Proteome of human prostate cancer cell lines, pooled across MECOM knockdown and treatment conditions (rows 1–200 of 9647)

Human prostate cancer cell lines, used to study castration-resistant disease, were lysed whole in a strong detergent buffer and their proteins measured by label-free mass spectrometry. The study concerns EVI1, a nuclear transcription factor encoded by MECOM that acts as a co-activator of the androgen receptor in castration-resistant and enzalutamide-resistant prostate cancer. The samples span cells with and without MECOM knockdown or drug treatment, and they are combined here into a single overall profile.

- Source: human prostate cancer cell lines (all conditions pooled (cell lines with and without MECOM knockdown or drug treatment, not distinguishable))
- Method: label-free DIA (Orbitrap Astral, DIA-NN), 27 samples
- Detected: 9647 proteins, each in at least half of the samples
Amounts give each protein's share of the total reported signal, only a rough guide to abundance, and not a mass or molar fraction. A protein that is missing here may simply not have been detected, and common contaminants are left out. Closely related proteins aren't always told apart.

| rank | gene name | accession | description | abundance (%) |
| --- | --- | --- | --- | --- |
| 1 | H2AX | P16104 | Histone H2AX | 2.8 |
| 2 | H4C1 | P62805 | Histone H4 | 2.1 |
| 3 | H2AC7 | P20671 | Histone H2A type 1-D | 2 |
| 4 | H2BC11 | P06899 | Histone H2B type 1-J | 1.8 |
| 5 | ACTB | P60709 | Actin, cytoplasmic 1 | 1.1 |
| 6 | GAPDH | P04406 | Glyceraldehyde-3-phosphate dehydrogenase | 0.89 |
| 7 | TRAP1 | Q12931 | Heat shock protein 75 kDa, mitochondrial | 0.81 |
| 8 | TUBA1C | Q9BQE3 | Tubulin alpha-1C chain | 0.67 |
| 9 | H2BC13 | Q99880 | Histone H2B type 1-L | 0.61 |
| 10 | HSP90AB1 | P08238 | Heat shock protein HSP 90-beta | 0.61 |
| 11 | EEF1A2 | Q05639 | Elongation factor 1-alpha 2 | 0.59 |
| 12 | EEF1A1/EEF1A1P5 | P68104 | Elongation factor 1-alpha 1 | 0.58 |
| 13 | TUBB4B | P68371 | Tubulin beta-4B chain | 0.52 |
| 14 | PPIA | P62937 | Peptidyl-prolyl cis-trans isomerase A | 0.51 |
| 15 | YWHAE | P62258 | 14-3-3 protein epsilon | 0.5 |
| 16 | TUBB | P07437 | Tubulin beta chain | 0.48 |
| 17 | HNRNPA2B1 | P22626 | Heterogeneous nuclear ribonucleoproteins A2/B1 | 0.42 |
| 18 | ENO1 | P06733 | Alpha-enolase | 0.42 |
| 19 | H3-3A | P84243 | Histone H3.3 | 0.41 |
| 20 | PRDX1 | Q06830 | Peroxiredoxin-1 | 0.39 |
| 21 | TUBB3 | Q13509 | Tubulin beta-3 chain | 0.39 |
| 22 | HSPD1 | P10809 | 60 kDa heat shock protein, mitochondrial | 0.38 |
| 23 | NME2 | P22392 | Nucleoside diphosphate kinase B | 0.38 |
| 24 | LDHB | P07195 | L-lactate dehydrogenase B chain | 0.37 |
| 25 | HSPA8 | P11142 | Heat shock cognate 71 kDa protein | 0.36 |
| 26 | HSPA5 | P11021 | Endoplasmic reticulum chaperone BiP | 0.35 |
| 27 | PRDX2 | P32119 | Peroxiredoxin-2 | 0.35 |
| 28 | CKB | P12277 | Creatine kinase B-type | 0.34 |
| 29 | ACTA2 | P62736 | Actin, aortic smooth muscle | 0.34 |
| 30 | PFN1 | P07737 | Profilin-1 | 0.34 |
| 31 | RPS27A | P62979 | Ubiquitin-ribosomal protein eS31 fusion protein | 0.34 |
| 32 | H1-2 | P16403 | Histone H1.2 | 0.33 |
| 33 | NPM1 | P06748 | Nucleophosmin | 0.3 |
| 34 | PKM | P14618 | Pyruvate kinase PKM | 0.29 |
| 35 | LDHA | P00338 | L-lactate dehydrogenase A chain | 0.29 |
| 36 | MDH2 | P40926 | Malate dehydrogenase, mitochondrial | 0.29 |
| 37 | HNRNPA1 | P09651 | Heterogeneous nuclear ribonucleoprotein A1 | 0.29 |
| 38 | HSPE1 | P61604 | 10 kDa heat shock protein, mitochondrial | 0.28 |
| 39 | TPI1 | P60174 | Triosephosphate isomerase | 0.27 |
| 40 | CFL1 | P23528 | Cofilin-1 | 0.27 |
| 41 | HSPB1 | P04792 | Heat shock protein beta-1 | 0.27 |
| 42 | YWHAZ | P63104 | 14-3-3 protein zeta/delta | 0.27 |
| 43 | HSP90B1 | P14625 | Endoplasmin | 0.27 |
| 44 | HNRNPU | Q00839 | Heterogeneous nuclear ribonucleoprotein U | 0.26 |
| 45 | EIF4A1 | P60842 | Eukaryotic initiation factor 4A-I | 0.25 |
| 46 | ALDOA | P04075 | Fructose-bisphosphate aldolase A | 0.25 |
| 47 | H1-5 | P16401 | Histone H1.5 | 0.24 |
| 48 | HSPA1A/HSPA1B | P0DMV8 | Heat shock 70 kDa protein 1A | 0.24 |
| 49 | KRT8 | P05787 | Keratin, type II cytoskeletal 8 | 0.24 |
| 50 | XPNPEP3 | Q9NQH7 | Xaa-Pro aminopeptidase 3 | 0.24 |
| 51 | RAN | P62826 | GTP-binding nuclear protein Ran | 0.24 |
| 52 | ATP5F1A | P25705 | ATP synthase F(1) complex subunit alpha, mitochondrial | 0.24 |
| 53 | SRSF3 | P84103 | Serine/arginine-rich splicing factor 3 | 0.24 |
| 54 | PGK1 | P00558 | Phosphoglycerate kinase 1 | 0.23 |
| 55 | SLC25A6 | P12236 | ADP/ATP translocase 3 | 0.23 |
| 56 | PTMA | P06454 | Prothymosin alpha | 0.23 |
| 57 | PDIA3 | P30101 | Protein disulfide-isomerase A3 | 0.23 |
| 58 | HSP90AA1 | P07900 | Heat shock protein HSP 90-alpha | 0.22 |
| 59 | PGAM1 | P18669 | Phosphoglycerate mutase 1 | 0.22 |
| 60 | RPL6 | Q02878 | Large ribosomal subunit protein eL6 | 0.22 |
| 61 | EEF2 | P13639 | Elongation factor 2 | 0.21 |
| 62 | NCL | P19338 | Nucleolin | 0.2 |
| 63 | RPL12 | P30050 | Large ribosomal subunit protein uL11 | 0.2 |
| 64 | CALR | P27797 | Calreticulin | 0.2 |
| 65 | SLC25A3 | Q00325 | Solute carrier family 25 member 3 | 0.19 |
| 66 | MIF | P14174 | Macrophage migration inhibitory factor | 0.19 |
| 67 | RPL27A | P46776 | Large ribosomal subunit protein uL15 | 0.19 |
| 68 | RPS18 | P62269 | Small ribosomal subunit protein uS13 | 0.19 |
| 69 | HMGB1 | P09429 | High mobility group protein B1 | 0.19 |
| 70 | PPIB | P23284 | Peptidyl-prolyl cis-trans isomerase B | 0.18 |
| 71 | RPS8 | P62241 | Small ribosomal subunit protein eS8 | 0.18 |
| 72 | DDX5 | P17844 | Probable ATP-dependent RNA helicase DDX5 | 0.18 |
| 73 | HNRNPC | P07910 | Heterogeneous nuclear ribonucleoproteins C1/C2 | 0.18 |
| 74 | RPL26 | P61254 | Large ribosomal subunit protein uL24 | 0.18 |
| 75 | PRDX3 | P30048 | Thioredoxin-dependent peroxide reductase, mitochondrial | 0.18 |
| 76 | CALM1/CALM2/CALM3 | P0DP23 | Calmodulin-1 | 0.18 |
| 77 | RPS25 | P62851 | Small ribosomal subunit protein eS25 | 0.18 |
| 78 | PHGDH | O43175 | D-3-phosphoglycerate dehydrogenase | 0.18 |
| 79 | RPL27 | P61353 | Large ribosomal subunit protein eL27 | 0.17 |
| 80 | MACROH2A1 | O75367 | Core histone macro-H2A.1 | 0.17 |
| 81 | EEF1D | P29692 | Elongation factor 1-delta | 0.17 |
| 82 | MDH1 | P40925 | Malate dehydrogenase, cytoplasmic | 0.17 |
| 83 | H2AZ1/H2AZ2 | P0C0S5 | Histone H2A.Z | 0.17 |
| 84 | RPL13A | P40429 | Large ribosomal subunit protein uL13 | 0.17 |
| 85 | ATP5F1B | P06576 | ATP synthase F(1) complex subunit beta, mitochondrial | 0.17 |
| 86 | PARK7 | Q99497 | Parkinson disease protein 7 | 0.17 |
| 87 | HSPA9 | P38646 | Stress-70 protein, mitochondrial | 0.16 |
| 88 | RAB14 | P61106 | Ras-related protein Rab-14 | 0.16 |
| 89 | RPL4 | P36578 | Large ribosomal subunit protein uL4 | 0.16 |
| 90 | CS | O75390 | Citrate synthase, mitochondrial | 0.16 |
| 91 | RPSA | P08865 | Small ribosomal subunit protein uS2 | 0.16 |
| 92 | SFPQ | P23246 | Splicing factor, proline- and glutamine-rich | 0.16 |
| 93 | SET | Q01105 | Protein SET | 0.16 |
| 94 | HNRNPK | P61978 | Heterogeneous nuclear ribonucleoprotein K | 0.16 |
| 95 | RPL21 | P46778 | Large ribosomal subunit protein eL21 | 0.16 |
| 96 | RPL18 | Q07020 | Large ribosomal subunit protein eL18 | 0.15 |
| 97 | RPL34 | P49207 | Large ribosomal subunit protein eL34 | 0.15 |
| 98 | RPS9 | P46781 | Small ribosomal subunit protein uS4 | 0.15 |
| 99 | GPI | P06744 | Glucose-6-phosphate isomerase | 0.15 |
| 100 | RPL8 | P62917 | Large ribosomal subunit protein uL2 | 0.15 |
| 101 | RPL23A | P62750 | Large ribosomal subunit protein uL23 | 0.15 |
| 102 | RPS16 | P62249 | Small ribosomal subunit protein uS9 | 0.15 |
| 103 | RPLP2 | P05387 | Large ribosomal subunit protein P2 | 0.15 |
| 104 | EEF1B2 | P24534 | Elongation factor 1-beta | 0.15 |
| 105 | CCT8 | P50990 | T-complex protein 1 subunit theta | 0.15 |
| 106 | EIF5A | P63241 | Eukaryotic translation initiation factor 5A-1 | 0.15 |
| 107 | RPS28 | P62857 | Small ribosomal subunit protein eS28 | 0.14 |
| 108 | RPL31 | P62899 | Large ribosomal subunit protein eL31 | 0.14 |
| 109 | STMN1 | P16949 | Stathmin | 0.14 |
| 110 | HNRNPM | P52272 | Heterogeneous nuclear ribonucleoprotein M | 0.14 |
| 111 | RPS15A | P62244 | Small ribosomal subunit protein uS8 | 0.14 |
| 112 | RPL7 | P18124 | Large ribosomal subunit protein uL30 | 0.14 |
| 113 | PABPC1 | P11940 | Polyadenylate-binding protein 1 | 0.14 |
| 114 | RPS26 | P62854 | Small ribosomal subunit protein eS26 | 0.14 |
| 115 | RPL10A | P62906 | Large ribosomal subunit protein uL1 | 0.13 |
| 116 | RPS3A | P61247 | Small ribosomal subunit protein eS1 | 0.13 |
| 117 | RPL29 | P47914 | Large ribosomal subunit protein eL29 | 0.13 |
| 118 | TUFM | P49411 | Elongation factor Tu, mitochondrial | 0.13 |
| 119 | NAP1L1 | P55209 | Nucleosome assembly protein 1-like 1 | 0.13 |
| 120 | CTNNA1 | P35221 | Catenin alpha-1 | 0.13 |
| 121 | VDAC2 | P45880 | Non-selective voltage-gated ion channel VDAC2 | 0.13 |
| 122 | RPL13 | P26373 | Large ribosomal subunit protein eL13 | 0.13 |
| 123 | RPS6 | P62753 | Small ribosomal subunit protein eS6 | 0.13 |
| 124 | SLC25A5 | P05141 | ADP/ATP translocase 2 | 0.13 |
| 125 | FAU | P62861 | Ubiquitin-like FUBI-ribosomal protein eS30 fusion protein | 0.13 |
| 126 | RPS7 | P62081 | Small ribosomal subunit protein eS7 | 0.13 |
| 127 | RPS3 | P23396 | Small ribosomal subunit protein uS3 | 0.13 |
| 128 | RPL36 | Q9Y3U8 | Large ribosomal subunit protein eL36 | 0.12 |
| 129 | RPL15 | P61313 | Large ribosomal subunit protein eL15 | 0.12 |
| 130 | SFN | P31947 | 14-3-3 protein sigma | 0.12 |
| 131 | HNRNPF | P52597 | Heterogeneous nuclear ribonucleoprotein F | 0.12 |
| 132 | ALYREF | Q86V81 | THO complex subunit 4 | 0.12 |
| 133 | DDX39B | Q13838 | Spliceosome RNA helicase DDX39B | 0.12 |
| 134 | RPS2 | P15880 | Small ribosomal subunit protein uS5 | 0.12 |
| 135 | RPL19 | P84098 | Large ribosomal subunit protein eL19 | 0.12 |
| 136 | RPL35A | P18077 | Large ribosomal subunit protein eL33 | 0.12 |
| 137 | TUBA4A | P68366 | Tubulin alpha-4A chain | 0.12 |
| 138 | PCNA | P12004 | Proliferating cell nuclear antigen | 0.12 |
| 139 | SRSF2 | Q01130 | Serine/arginine-rich splicing factor 2 | 0.11 |
| 140 | PHB2 | Q99623 | Prohibitin-2 | 0.11 |
| 141 | RPL7A | P62424 | Large ribosomal subunit protein eL8 | 0.11 |
| 142 | PTBP1 | P26599 | Polypyrimidine tract-binding protein 1 | 0.11 |
| 143 | RPS4X | P62701 | Small ribosomal subunit protein eS4, X isoform | 0.11 |
| 144 | RPL24 | P83731 | Large ribosomal subunit protein eL24 | 0.11 |
| 145 | SRSF4 | Q08170 | Serine/arginine-rich splicing factor 4 | 0.11 |
| 146 | PRDX6 | P30041 | Peroxiredoxin-6 | 0.11 |
| 147 | EEF1G | P26641 | Elongation factor 1-gamma | 0.11 |
| 148 | HNRNPD | Q14103 | Heterogeneous nuclear ribonucleoprotein D0 | 0.11 |
| 149 | PCBP1 | Q15365 | Poly(rC)-binding protein 1 | 0.11 |
| 150 | P4HB | P07237 | Protein disulfide-isomerase | 0.11 |
| 151 | RPS13 | P62277 | Small ribosomal subunit protein uS15 | 0.11 |
| 152 | RACK1 | P63244 | Small ribosomal subunit protein RACK1 | 0.1 |
| 153 | PPA1 | Q15181 | Inorganic pyrophosphatase | 0.1 |
| 154 | RPL14 | P50914 | Large ribosomal subunit protein eL14 | 0.1 |
| 155 | SUMO2 | P61956 | Small ubiquitin-related modifier 2 | 0.1 |
| 156 | XRCC6 | P12956 | X-ray repair cross-complementing protein 6 | 0.1 |
| 157 | RPL3 | P39023 | Large ribosomal subunit protein uL3 | 0.1 |
| 158 | TRIM28 | Q13263 | Transcription intermediary factor 1-beta | 0.1 |
| 159 | RPS10 | P46783 | Small ribosomal subunit protein eS10 | 0.1 |
| 160 | H2AC6 | Q93077 | Histone H2A type 1-C | 0.099 |
| 161 | GANAB | Q14697 | Neutral alpha-glucosidase AB | 0.099 |
| 162 | RAB1B | Q9H0U4 | Ras-related protein Rab-1B | 0.099 |
| 163 | VCP | P55072 | Transitional endoplasmic reticulum ATPase | 0.099 |
| 164 | RPL5 | P46777 | Large ribosomal subunit protein uL18 | 0.098 |
| 165 | RPS14 | P62263 | Small ribosomal subunit protein uS11 | 0.098 |
| 166 | SRSF7 | Q16629 | Serine/arginine-rich splicing factor 7 | 0.098 |
| 167 | RPS20 | P60866 | Small ribosomal subunit protein uS10 | 0.097 |
| 168 | H2AC21 | Q8IUE6 | Histone H2A type 2-B | 0.096 |
| 169 | CCT3 | P49368 | T-complex protein 1 subunit gamma | 0.095 |
| 170 | STIP1 | P31948 | Stress-induced-phosphoprotein 1 | 0.094 |
| 171 | RPL17 | P18621 | Large ribosomal subunit protein uL22 | 0.094 |
| 172 | RPL35 | P42766 | Large ribosomal subunit protein uL29 | 0.094 |
| 173 | PEBP1 | P30086 | Phosphatidylethanolamine-binding protein 1 | 0.094 |
| 174 | YBX1 | P67809 | Y-box-binding protein 1 | 0.094 |
| 175 | ERP29 | P30040 | Endoplasmic reticulum resident protein 29 | 0.093 |
| 176 | PTMS | P20962 | Parathymosin | 0.093 |
| 177 | CKMT1A | P12532 | Creatine kinase U-type, mitochondrial | 0.093 |
| 178 | ANP32A | P39687 | Acidic leucine-rich nuclear phosphoprotein 32 family member A | 0.093 |
| 179 | RPL11 | P62913 | Large ribosomal subunit protein uL5 | 0.092 |
| 180 | XRCC5 | P13010 | X-ray repair cross-complementing protein 5 | 0.091 |
| 181 | PCBP2 | Q15366 | Poly(rC)-binding protein 2 | 0.091 |
| 182 | RBMX | P38159 | RNA-binding motif protein, X chromosome | 0.09 |
| 183 | CCT6A | P40227 | T-complex protein 1 subunit zeta | 0.09 |
| 184 | COX4I1 | P13073 | Cytochrome c oxidase subunit 4 isoform 1, mitochondrial | 0.09 |
| 185 | TMPO | P42166 | Lamina-associated polypeptide 2, isoform alpha | 0.09 |
| 186 | ACTN4 | O43707 | Alpha-actinin-4 | 0.089 |
| 187 | PHB1 | P35232 | Prohibitin 1 | 0.089 |
| 188 | PDIA6 | Q15084 | Protein disulfide-isomerase A6 | 0.089 |
| 189 | RPL23 | P62829 | Large ribosomal subunit protein uL14 | 0.089 |
| 190 | SHMT2 | P34897 | Serine hydroxymethyltransferase, mitochondrial | 0.089 |
| 191 | PDIA4 | P13667 | Protein disulfide-isomerase A4 | 0.089 |
| 192 | LMNA | P02545 | Prelamin-A/C | 0.089 |
| 193 | PAFAH1B3 | Q15102 | Platelet-activating factor acetylhydrolase IB subunit alpha1 | 0.088 |
| 194 | PARP1 | P09874 | Poly [ADP-ribose] polymerase 1 | 0.088 |
| 195 | SRSF1 | Q07955 | Serine/arginine-rich splicing factor 1 | 0.087 |
| 196 | CCT4 | P50991 | T-complex protein 1 subunit delta | 0.087 |
| 197 | ILF3 | Q12906 | Interleukin enhancer-binding factor 3 | 0.087 |
| 198 | RPS19 | P39019 | Small ribosomal subunit protein eS19 | 0.086 |
| 199 | HNRNPR | O43390 | Heterogeneous nuclear ribonucleoprotein R | 0.086 |
| 200 | NONO | Q15233 | Non-POU domain-containing octamer-binding protein | 0.085 |

Core histones lead the list, which fits a harsh SDS-based lysis that solubilizes chromatin, followed by actin, tubulins, glycolytic enzymes such as GAPDH, enolase and lactate dehydrogenase, and cytosolic and mitochondrial chaperones. Keratin 8, a marker of luminal epithelial cells, is among the most abundant proteins. Because all conditions are pooled, these levels describe the cell lines in general and not the effect of MECOM loss or any drug.